**Polar metabolites in yellow peach flesh (Prunus persica)**

Yellow peaches bought from grocery stores were pitted and chopped, then freeze-dried and ground before profiling by hydrophilic-interaction LC-MS in negative ion mode. In peach and other Rosaceae fruits, sorbitol is a major sugar alcohol and transport sugar from the leaves. Mannitol and sorbitol cannot be told apart by this method.

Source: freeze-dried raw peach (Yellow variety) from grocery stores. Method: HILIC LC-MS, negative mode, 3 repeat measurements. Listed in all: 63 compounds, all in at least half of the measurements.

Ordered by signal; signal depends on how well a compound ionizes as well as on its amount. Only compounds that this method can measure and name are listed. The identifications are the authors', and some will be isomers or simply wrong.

Malic acid; Sucrose; Quinic acid; Mannitol or Sorbitol; Fructose; Glucose; Threonic acid; Pentonic acid (tentative); Isocitric acid; myo-Inositol; Citramalic acid; Xylose; Erythronic acid (tentative); Succinic acid; Ribonic acid; Glyceric acid; Isocitric lactone; Sedoheptulose; Malonic acid; 2,3-Dihydroxyisovaleric acid; Arabonic acid or Xylonic acid.
Gluconic acid; Gulonic acid (tentative); 2-Isopropylmalic acid; Shikimic acid; 3-Deoxy-D-manno-octulosonic acid; Galactonic acid; Glycerophosphoglycerol; Glycerophosphoinositol (tentative); 3-Hydroxy-3-methylglutaric acid; Methylsuccinic acid; Lyxonic acid; Arabitol or Xylitol; Fumaric acid; 2-Oxoglutaric acid; Glucose 6-phosphate; 2R,3R-Dihydroxybutyric acid; 2,3-Dihydroxy-2-methylbutyric acid; Salicylic acid; Glucoheptose; Guanosine; 2,4-Dihydroxybutyric acid.
Glucuronic acid; Glucosamine 6-phosphate; 3-Dehydroshikimic acid; Tartronic acid; Dehydroascorbic acid; UDP-glucose; Tricarballylic acid; Inositol 1-phosphate; Ribose; Ribitol; Glutaric acid: found in 2 of 3; UDP-galactose; 3-Hydroxyisobutyric acid; UMP; 3-Methylglutaconic acid; 3-Methylglutaric acid or 2-Methylglutaric acid; Galactose 1-phosphate; Ribulose or Xylulose; Orotidine; N-Acetylglucosamine 6-phosphate; Phosphoenolpyruvic acid: found in 2 of 3.

Malic acid, sucrose, quinic acid and the mannitol-or-sorbitol signal lead the list, a pattern typical of stone fruit, where sorbitol is imported from the leaves and malic and quinic acids set the acidity. Fructose and glucose follow. Citramalic and isocitric acid are also present among the organic acids.